EPN1 – Epsin 1, Macaca mulatta

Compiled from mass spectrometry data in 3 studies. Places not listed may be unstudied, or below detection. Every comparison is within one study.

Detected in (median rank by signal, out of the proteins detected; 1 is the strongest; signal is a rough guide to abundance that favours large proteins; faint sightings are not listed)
- hippocampus: no. 690 of 5800 (1 study)
- dorsolateral prefrontal cortex: no. 320 of 1100 (1 study)
- frontal pole: no. 850 of 6000 (1 study)
- superior temporal gyrus: no. 940 of 6000 (1 study)
- supramarginal gyrus: no. 980 of 6200 (1 study)
- entorhinal cortex: no. 520 of 1300 (1 study)
- primary visual cortex: no. 510 of 1200 (1 study)
- aortic arch: no. 1700 of 4800 (1 study)
- kidney: no. 2000 of 5900 (1 study)
- ovary: no. 1800 of 4400 (1 study)
- stomach: no. 2200 of 6600 (1 study)
- fallopian tube: no. 2400 of 6400 (1 study)
- lung: no. 2500 of 6200 (1 study)
- pancreas: no. 2300 of 5300 (1 study)
- femoral artery: no. 1900 of 3500 (1 study)
- ileocecum: no. 2300 of 5300 (1 study)
- carotid artery: no. 2200 of 4500 (1 study)
- heart: no. 1900 of 3300 (1 study)
- skin of back: no. 2600 of 5300 (1 study)
- pituitary gland: no. 3100 of 7200 (1 study)
- cecum: no. 3000 of 6500 (1 study)
- duodenum: no. 2900 of 5900 (1 study)
- femoral vein: no. 2300 of 3300 (1 study)
- liver: no. 2800 of 4900 (1 study)
- thyroid gland: no. 3000 of 5000 (1 study)

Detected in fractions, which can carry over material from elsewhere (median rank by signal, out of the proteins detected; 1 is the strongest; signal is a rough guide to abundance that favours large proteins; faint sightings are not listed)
- prefrontal cortex, heat-stable fraction: no. 250 of 1200 (1 study)